**N4bp3 (NEDD4-binding protein 3), Mus musculus**

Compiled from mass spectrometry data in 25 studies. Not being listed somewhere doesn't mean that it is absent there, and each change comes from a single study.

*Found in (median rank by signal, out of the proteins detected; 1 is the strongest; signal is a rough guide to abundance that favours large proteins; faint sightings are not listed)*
- glomerulus: no. 3700 of 7200 (2 studies, 1800 to 5600)
- embryonic stem cells: no. 3900 of 6400 (4 studies, 1300 to 4800)
- glomeruli: no. 4800 of 9700 (1 study)
- colon: no. 4600 of 8800 (1 study)
- cerebral cortex: no. 4400 of 7500 (2 studies, 3800 to 4900)
- CD8+ T cells: no. 4100 of 6500 (1 study)
- lung: no. 4700 of 8000 (2 studies, 3300 to 6200)
- striatum: no. 5200 of 8800 (1 study)
- brain: no. 5500 of 10000 (2 studies, 3800 to 7300)
- primary neurons: no. 6000 of 9200 (1 study)

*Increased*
- CYLD-deficient vs wild-type, day 4 of reprogramming [mouse embryonic fibroblasts and early iPSC colonies during reprogramming with Yamanaka factors]: 2x (n=3)

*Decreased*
- 200 nM halofuginone (5 h) vs untreated, in eIF2α A/A cells [mouse embryonic fibroblasts with non-phosphorylatable eIF2α (S51A, A/A)]: 1.5x (n=2)
- 72 h of epiblast-like cell induction vs untreated [mouse embryonic stem cells (E14TG2a) differentiated towards epiblast-like cells]: 2.9x (n=4)
- 2i + LIF medium vs serum + LIF medium [46C mouse embryonic stem cells]: 2.9x (n=2)
- Ctu1 knockout vs control, both with 50 nM rapamycin [mouse EPP2 pancreatic cancer cells with doxycycline-induced Cas9]: 2.2x (n=5)
- Elp3 knockout vs control, both with 50 nM rapamycin [mouse EPP2 pancreatic cancer cells with doxycycline-induced Cas9]: 2.1x (n=5)
- 50 nM rapamycin (40 h) vs DMSO in Ctu1 knockout cells [mouse EPP2 pancreatic cancer cells with doxycycline-induced Cas9]: 1.6x (n=5)

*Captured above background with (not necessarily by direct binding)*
- FLAG-Eif4a2 PTC pull-down vs empty FLAG vector [anti-FLAG pull-downs from Eif4a2-knockout mouse embryonic stem cells]: quantified only in Eif4a2 PTC (n=3)
- PSD95 intrabody-TurboID vs control TurboID, wild-type mice, 1 month [biotinylated proteins captured from hippocampal CA1 pyramidal neurons of mice]: 4.7x (n=4)
- PSD95 intrabody-TurboID vs control TurboID, AppNL-G-F mice, 1 month [biotinylated proteins captured from hippocampal CA1 pyramidal neurons of mice]: 3.8x (n=4)
- PSD95 intrabody-TurboID vs control TurboID, wild-type mice, 6 months [biotinylated proteins captured from hippocampal CA1 pyramidal neurons of mice]: 3.5x (n=4)
- PSD95 intrabody-TurboID vs control TurboID, AppNL-G-F mice, 6 months [biotinylated proteins captured from hippocampal CA1 pyramidal neurons of mice]: 4.1x (n=4); this study has 4 more such comparisons
- cilia-targeted BioID2 vs BioID2 alone, both wild type [streptavidin pull-downs from biotin-labelled mouse IMCD3 cells]: 2.4x (n=6, technical repeats)

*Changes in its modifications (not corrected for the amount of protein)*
- S172 phosphorylation (Q8C7U1): 4OHT induction of cRAF-ErT2 (2 h) vs non-induced, both with DMSO [Erk1-knockout, Erk2-null mouse embryonic stem cells expressing analogue-sensitive Erk2 Q103A and inducible cRAF-ErT2]: 1.4x higher (n=3)
- S529 phosphorylation (Q8C7U1): 4OHT induction of cRAF-ErT2 (2 h) vs non-induced, both with DMSO [Erk1-knockout, Erk2-null mouse embryonic stem cells expressing analogue-sensitive Erk2 Q103A and inducible cRAF-ErT2]: 1.7x higher (n=3)